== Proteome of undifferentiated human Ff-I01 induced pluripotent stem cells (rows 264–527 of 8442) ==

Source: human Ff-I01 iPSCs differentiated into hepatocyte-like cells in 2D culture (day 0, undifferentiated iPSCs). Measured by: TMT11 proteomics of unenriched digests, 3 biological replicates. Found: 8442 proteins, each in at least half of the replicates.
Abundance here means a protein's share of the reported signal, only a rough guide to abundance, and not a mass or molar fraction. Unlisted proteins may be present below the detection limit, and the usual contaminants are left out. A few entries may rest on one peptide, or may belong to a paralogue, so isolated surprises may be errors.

PSMA4 Proteasome subunit alpha type-4 — 0.077%
RPA1 Replication protein A 70 kDa DNA-binding subunit — 0.077%
AKR1B1 Aldo-keto reductase family 1 member B1 — 0.077%
HNRNPF Heterogeneous nuclear ribonucleoprotein F — 0.077%
TPP2 Tripeptidyl-peptidase 2 — 0.076%
IQGAP1 Ras GTPase-activating-like protein IQGAP1 — 0.076%
TUBB Tubulin beta chain — 0.075%
SF3B1 Splicing factor 3B subunit 1 — 0.075%
PSMD13 26S proteasome non-ATPase regulatory subunit 13 — 0.075%
RPL17 60S ribosomal protein L17 — 0.075%
FSCN1 Fascin — 0.075%
RPS15A Small ribosomal subunit protein uS8 — 0.074%
SSRP1 FACT complex subunit SSRP1 — 0.074%
PPA1 Inorganic pyrophosphatase — 0.074%
HNRNPH1 Heterogeneous nuclear ribonucleoprotein H — 0.074%
FABP5 Fatty acid-binding protein 5 — 0.074%
HMGB1 High mobility group protein B1 — 0.073%
YWHAQ 14-3-3 protein theta — 0.073%
PSMA7 Proteasome subunit alpha type-7 — 0.073%
RPS8 Small ribosomal subunit protein eS8 — 0.072%
PSMC2 26S proteasome regulatory subunit 7 — 0.072%
H2BC11 Histone H2B type 1-J — 0.072%
EIF4G1 Eukaryotic translation initiation factor 4 gamma 1 — 0.072%
APEX1 DNA repair nuclease/redox regulator APEX1 — 0.072%
RPL36 Large ribosomal subunit protein eL36 — 0.072%
NARS1 Asparagine--tRNA ligase, cytoplasmic — 0.071%
PCBP1 Poly(rC)-binding protein 1 — 0.071%
YWHAG 14-3-3 protein gamma — 0.071%
NLN Neurolysin, mitochondrial — 0.071%
RPS27A Ubiquitin-ribosomal protein eS31 fusion protein — 0.071%
OLA1 Obg-like ATPase 1 — 0.07%
DDX1 ATP-dependent RNA helicase DDX1 — 0.07%
CNN3 Calponin-3 — 0.07%
SMARCA5 SWI/SNF-related matrix-associated actin-dependent regulator of chromatin subfamily A member 5 — 0.069%
GSPT1 Eukaryotic peptide chain release factor GTP-binding subunit ERF3A — 0.069%
HK1 Hexokinase-1 — 0.068%
PSMC4 26S proteasome regulatory subunit 6B — 0.068%
PRKCSH Glucosidase 2 subunit beta — 0.068%
GLG1 Golgi apparatus protein 1 — 0.068%
SAE1 SUMO-activating enzyme subunit 1 — 0.067%
HUWE1 E3 ubiquitin-protein ligase HUWE1 — 0.067%
ADAR Double-stranded RNA-specific adenosine deaminase — 0.067%
SET Protein SET — 0.067%
DDX21 Nucleolar RNA helicase 2 — 0.067%
ACOT7 Cytosolic acyl coenzyme A thioester hydrolase — 0.067%
PSMC6 26S proteasome regulatory subunit 10B — 0.067%
RBBP7 Histone-binding protein RBBP7 — 0.066%
HNRNPUL1 Heterogeneous nuclear ribonucleoprotein U-like protein 1 — 0.066%
HNRNPUL2 Heterogeneous nuclear ribonucleoprotein U-like protein 2 — 0.066%
ANXA6 Annexin A6 — 0.066%
USP7 Ubiquitin carboxyl-terminal hydrolase 7 — 0.066%
PSMC5 26S proteasome regulatory subunit 8 — 0.065%
HSD17B4 Peroxisomal multifunctional enzyme type 2 — 0.065%
DDX3X ATP-dependent RNA helicase DDX3X — 0.065%
EIF3I Eukaryotic translation initiation factor 3 subunit I — 0.065%
EZR Ezrin — 0.065%
COPA Coatomer subunit alpha — 0.065%
SF3A1 Splicing factor 3A subunit 1 — 0.064%
MDN1 Midasin — 0.064%
RPL27 Large ribosomal subunit protein eL27 — 0.064%
CTNNA1 Catenin alpha-1 — 0.064%
EIF3L Eukaryotic translation initiation factor 3 subunit L — 0.064%
BCAT1 Branched-chain-amino-acid aminotransferase, cytosolic — 0.064%
USP9X Ubiquitin carboxyl-terminal hydrolase 9X — 0.063%
G6PD Glucose-6-phosphate 1-dehydrogenase — 0.063%
RPL13 Large ribosomal subunit protein eL13 — 0.063%
PFAS Phosphoribosylformylglycinamidine synthase — 0.062%
SMC2 Structural maintenance of chromosomes protein 2 — 0.062%
TOP2A DNA topoisomerase 2-alpha — 0.062%
ADH5 Alcohol dehydrogenase class-3 — 0.062%
ANP32A Acidic leucine-rich nuclear phosphoprotein 32 family member A — 0.062%
RPS16 Small ribosomal subunit protein uS9 — 0.062%
EIF3C Eukaryotic translation initiation factor 3 subunit C — 0.062%
API5 Apoptosis inhibitor 5 — 0.062%
MYL6 Myosin light polypeptide 6 — 0.061%
NAP1L4 Nucleosome assembly protein 1-like 4 — 0.061%
AASS Alpha-aminoadipic semialdehyde synthase, mitochondrial — 0.061%
LMNB2 Lamin-B2 — 0.061%
PFN2 Profilin — 0.06%
PPAT Amidophosphoribosyltransferase — 0.06%
TXNL1 Thioredoxin-like protein 1 — 0.06%
EIF3E Eukaryotic translation initiation factor 3 subunit E — 0.06%
PHB2 Prohibitin-2 — 0.06%
CALR Calreticulin — 0.059%
NACA Nascent polypeptide-associated complex subunit alpha — 0.059%
ACTC1 Actin, alpha cardiac muscle 1 — 0.059%
FARSB Phenylalanine--tRNA ligase beta subunit — 0.059%
NAA15 N-alpha-acetyltransferase 15, NatA auxiliary subunit — 0.059%
AKAP12 A-kinase anchor protein 12 — 0.059%
CRABP1 Cellular retinoic acid-binding protein 1 — 0.059%
LAP3 Cytosol aminopeptidase — 0.059%
TOP2B DNA topoisomerase 2-beta — 0.058%
RPL24 60S ribosomal protein L24 — 0.058%
FBL rRNA 2'-O-methyltransferase fibrillarin — 0.058%
MAP1B Microtubule-associated protein 1B — 0.058%
RANGAP1 Ran GTPase-activating protein 1 — 0.058%
ALDH9A1 4-trimethylaminobutyraldehyde dehydrogenase — 0.058%
SF3A3 Splicing factor 3A subunit 3 — 0.058%
SRP14 Signal recognition particle 14 kDa protein — 0.058%
CAPZB F-actin-capping protein subunit beta — 0.057%
TCEA1 Transcription elongation factor A protein 1 — 0.057%
HNRNPAB Heterogeneous nuclear ribonucleoprotein A/B — 0.057%
COPB2 Coatomer subunit beta' — 0.057%
TNPO1 Transportin-1 — 0.057%
MAT2A S-adenosylmethionine synthase isoform type-2 — 0.057%
UBA2 SUMO-activating enzyme subunit 2 — 0.057%
LDHA L-lactate dehydrogenase A chain — 0.057%
PSME3 Proteasome activator complex subunit 3 — 0.057%
MTREX Exosome RNA helicase MTR4 — 0.057%
EIF2S1 Eukaryotic translation initiation factor 2 subunit 1 — 0.056%
VARS Valine--tRNA ligase — 0.056%
SKP1 S-phase kinase-associated protein 1 — 0.056%
RPL23 Large ribosomal subunit protein uL14 — 0.056%
IMPDH2 Inosine-5'-monophosphate dehydrogenase 2 — 0.056%
RRM1 Ribonucleoside-diphosphate reductase large subunit — 0.056%
RAD50 DNA repair protein RAD50 — 0.056%
VAT1 Synaptic vesicle membrane protein VAT-1 homolog — 0.056%
IMMT MICOS complex subunit MIC60 — 0.056%
FXR1 RNA-binding protein FXR1 — 0.055%
PHB1 Prohibitin 1 — 0.055%
TPM4 Tropomyosin alpha-4 chain — 0.055%
PRPS1 Ribose-phosphate pyrophosphokinase 1 — 0.055%
SNRPN Small nuclear ribonucleoprotein-associated proteins B and B — 0.055%
UPF1 Regulator of nonsense transcripts 1 — 0.055%
LIG1 DNA ligase 1 — 0.055%
KIF5B Kinesin-1 heavy chain — 0.055%
USP14 Ubiquitin carboxyl-terminal hydrolase 14 — 0.054%
SLC25A6 ADP/ATP translocase 3 — 0.054%
HNRNPR Heterogeneous nuclear ribonucleoprotein R — 0.054%
KIF11 Kinesin-like protein KIF11 — 0.054%
RBM4 RNA-binding protein 4 — 0.054%
KRT18 Keratin, type I cytoskeletal 18 — 0.054%
RTRAF RNA transcription, translation and transport factor protein — 0.054%
PPP1CA Serine/threonine-protein phosphatase PP1-alpha catalytic subunit — 0.053%
PRDX5 Peroxiredoxin-5, mitochondrial — 0.053%
RPL15 Large ribosomal subunit protein eL15 — 0.053%
DBI Acyl-CoA-binding protein — 0.053%
YWHAH 14-3-3 protein eta — 0.053%
G3BP1 Ras GTPase-activating protein-binding protein 1 — 0.053%
IGF2R Cation-independent mannose-6-phosphate receptor — 0.053%
EEF1B2 Elongation factor 1-beta — 0.053%
HADHA Trifunctional enzyme subunit alpha, mitochondrial — 0.052%
CTPS1 CTP synthase 1 — 0.052%
GOLGB1 Golgin subfamily B member 1 — 0.052%
OTUB1 Ubiquitin thioesterase OTUB1 — 0.052%
SMCHD1 Structural maintenance of chromosomes flexible hinge domain-containing protein 1 — 0.052%
COPB1 Coatomer subunit beta — 0.052%
UBE2N Ubiquitin-conjugating enzyme E2 N — 0.052%
PSMA5 Proteasome subunit alpha type-5 — 0.052%
FUS RNA-binding protein FUS — 0.052%
EIF2S3 Eukaryotic translation initiation factor 2 subunit 3 — 0.051%
PSMA6 Proteasome subunit alpha type — 0.051%
UBR4 E3 ubiquitin-protein ligase UBR4 — 0.051%
DSP Desmoplakin — 0.051%
SNRNP70 U1 small nuclear ribonucleoprotein 70 kDa — 0.051%
TXN Thioredoxin — 0.051%
FKBP3 Peptidyl-prolyl cis-trans isomerase FKBP3 — 0.051%
CHD4 Chromodomain-helicase-DNA-binding protein 4 — 0.051%
PSMD11 26S proteasome non-ATPase regulatory subunit 11 — 0.051%
MKI67 Proliferation marker protein Ki-67 — 0.051%
VDAC1 Non-selective voltage-gated ion channel VDAC1 — 0.051%
HNRNPDL Heterogeneous nuclear ribonucleoprotein D-like — 0.051%
DBN1 Drebrin — 0.051%
CLIC4 Chloride intracellular channel protein 4 — 0.051%
DDX19A ATP-dependent RNA helicase DDX19A — 0.05%
TUBA1B Tubulin alpha-1B chain — 0.05%
STK26 Serine/threonine-protein kinase 26 — 0.05%
PDHB Pyruvate dehydrogenase E1 component subunit beta, mitochondrial — 0.05%
MAP4 Microtubule-associated protein — 0.05%
GLRX3 Glutaredoxin-3 — 0.05%
PSPC1 Paraspeckle component 1 — 0.05%
UBE2I SUMO-conjugating enzyme UBC9 — 0.05%
GLUD1 Glutamate dehydrogenase 1, mitochondrial — 0.05%
EIF3D Eukaryotic translation initiation factor 3 subunit D — 0.05%
ATXN10 Ataxin-10 — 0.05%
ALDH18A1 Delta-1-pyrroline-5-carboxylate synthase — 0.05%
PUF60 Poly(U)-binding-splicing factor PUF60 — 0.049%
ACTR2 Actin-related protein 2 — 0.049%
CCAR2 Cell cycle and apoptosis regulator protein 2 — 0.049%
NUP205 Nuclear pore complex protein Nup205 — 0.049%
PSMD3 26S proteasome non-ATPase regulatory subunit 3 — 0.049%
ECHS1 Enoyl-CoA hydratase, mitochondrial — 0.049%
DDX6 Probable ATP-dependent RNA helicase DDX6 — 0.049%
PSMC1 26S proteasome regulatory subunit 4 — 0.049%
GFPT1 Glutamine--fructose-6-phosphate aminotransferase [isomerizing] 1 — 0.049%
RHOA Transforming protein RhoA — 0.049%
PEBP1 Phosphatidylethanolamine-binding protein 1 — 0.049%
USO1 General vesicular transport factor p115 — 0.049%
USP5 Ubiquitin carboxyl-terminal hydrolase 5 — 0.049%
RPL8 Large ribosomal subunit protein uL2 — 0.049%
ABCE1 ATP-binding cassette sub-family E member 1 — 0.049%
ARPC2 Actin-related protein 2/3 complex subunit 2 — 0.049%
ACTR3 Actin-related protein 3 — 0.048%
XPO5 Exportin-5 — 0.048%
SEPHS1 Selenide, water dikinase 1 — 0.048%
SNRPD2 Small nuclear ribonucleoprotein Sm D2 — 0.048%
AP2A1 AP-2 complex subunit alpha-1 — 0.048%
UGGT1 UDP-glucose:glycoprotein glucosyltransferase 1 — 0.048%
HDAC2 Histone deacetylase 2 — 0.048%
CNOT1 CCR4-NOT transcription complex subunit 1 — 0.048%
TJP1 Tight junction protein ZO-1 — 0.048%
POLR2A DNA-directed RNA polymerase II subunit RPB1 — 0.048%
PLS3 Plastin-3 — 0.047%
NUP133 Nuclear pore complex protein Nup133 — 0.047%
CACYBP Calcyclin-binding protein — 0.047%
SAFB Scaffold attachment factor B1 — 0.047%
WARS1 Tryptophan--tRNA ligase, cytoplasmic — 0.047%
BSG Basigin — 0.047%
CEBPZ CCAAT/enhancer-binding protein zeta — 0.046%
SRRT Serrate RNA effector molecule homolog — 0.046%
LRP1 Prolow-density lipoprotein receptor-related protein 1 — 0.046%
PFKM ATP-dependent 6-phosphofructokinase, muscle type — 0.045%
DDX42 ATP-dependent RNA helicase DDX42 — 0.045%
KIAA0368 Proteasome-associated protein ECM29 homolog — 0.045%
QARS1 Glutamine--tRNA ligase — 0.045%
H1-4 Histone H1.4 — 0.045%
ETF1 Eukaryotic peptide chain release factor subunit 1 — 0.045%
PSAP Prosaposin — 0.045%
TAF15 TATA-binding protein-associated factor 2N — 0.045%
EIF4G2 Eukaryotic translation initiation factor 4 gamma 2 — 0.045%
HCFC1 Host cell factor 1 — 0.045%
PSMA1 Proteasome subunit alpha type-1 — 0.045%
YBX1 Y-box-binding protein 1 — 0.044%
PCBP2 Poly(rC)-binding protein 2 — 0.044%
AKR1A1 Aldo-keto reductase family 1 member A1 — 0.044%
TCEB2 Transcription elongation factor B polypeptide 2 — 0.044%
BZW1 eIF5-mimic protein 2 — 0.044%
SMC4 Structural maintenance of chromosomes protein 4 — 0.044%
MARS1 Methionine--tRNA ligase, cytoplasmic — 0.044%
EIF1AX Eukaryotic translation initiation factor 1A, X-chromosomal — 0.044%
EIF3F Eukaryotic translation initiation factor 3 subunit F — 0.044%
OPA1 Dynamin-like GTPase OPA1, mitochondrial — 0.044%
AHNAK Neuroblast differentiation-associated protein AHNAK — 0.044%
CDC37 Hsp90 co-chaperone Cdc37 — 0.044%
RBM12 RNA-binding protein 12 — 0.044%
TBCA Tubulin-specific chaperone A — 0.043%
CAPRIN1 Caprin-1 — 0.043%
RPS24 40S ribosomal protein S24 — 0.043%
ACO2 Aconitate hydratase, mitochondrial — 0.043%
RPL21 Large ribosomal subunit protein eL21 — 0.043%
RRBP1 Ribosome-binding protein 1 — 0.043%
NUTF2 Nuclear transport factor 2 — 0.043%
TRIM71 E3 ubiquitin-protein ligase TRIM71 — 0.043%
TUBB2B Tubulin beta-2B chain — 0.042%
CKAP5 Cytoskeleton-associated protein 5 — 0.042%
VDAC2 Non-selective voltage-gated ion channel VDAC2 — 0.042%
PAPSS1 Bifunctional 3'-phosphoadenosine 5'-phosphosulfate synthase 1 — 0.042%
SRSF6 Serine/arginine-rich splicing factor 6 — 0.042%
RPL30 Large ribosomal subunit protein eL30 — 0.042%
NUP155 Nuclear pore complex protein Nup155 — 0.042%
PPM1G Protein phosphatase 1G — 0.042%
RPL11 Large ribosomal subunit protein uL5 — 0.042%
NAMPT Nicotinamide phosphoribosyltransferase — 0.042%
UGDH UDP-glucose 6-dehydrogenase — 0.042%
RPS15 40S ribosomal protein S15 — 0.042%
RPL34 Large ribosomal subunit protein eL34 — 0.041%
RPS17 Small ribosomal subunit protein eS17 — 0.041%
SEC31A Protein transport protein Sec31A — 0.041%
ENAH Protein enabled homolog — 0.041%
SCP2 Sterol carrier protein 2 — 0.041%
RPL28 Large ribosomal subunit protein eL28 — 0.041%
KDM1A Lysine-specific histone demethylase 1A — 0.041%
DNM2 Dynamin-2 — 0.041%
DDX18 ATP-dependent RNA helicase DDX18 — 0.041%